Title: Signal recognition particle subunit SRP72 (LOC123080097) in Triticum aestivum

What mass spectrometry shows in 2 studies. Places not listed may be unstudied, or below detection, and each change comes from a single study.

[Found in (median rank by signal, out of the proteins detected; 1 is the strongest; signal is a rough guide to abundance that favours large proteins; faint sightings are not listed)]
• wheat flour — no. 660 of 1900 (1 study)
• sourdough (microbial community with Triticum aestivum) — no. 1200 of 2500 (1 study)
• sourdough bread (microbial community with Triticum aestivum) — no. 1100 of 1800 (1 study)
• root — no. 2900 of 6100 (1 study)